## COX4I2 Cytochrome c oxidase subunit 4 isoform 2, mitochondrial, Homo sapiens

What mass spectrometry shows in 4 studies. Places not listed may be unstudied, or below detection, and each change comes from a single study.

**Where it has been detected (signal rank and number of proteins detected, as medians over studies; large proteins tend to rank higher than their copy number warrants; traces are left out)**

  paraganglioma; no. 1100 of 3500 (1 study)
  temporal artery; no. 2600 of 4200 (1 study)
  interventricular septum; no. 3300 of 5400 (1 study)
  thoracic aorta; no. 4300 of 6800 (1 study)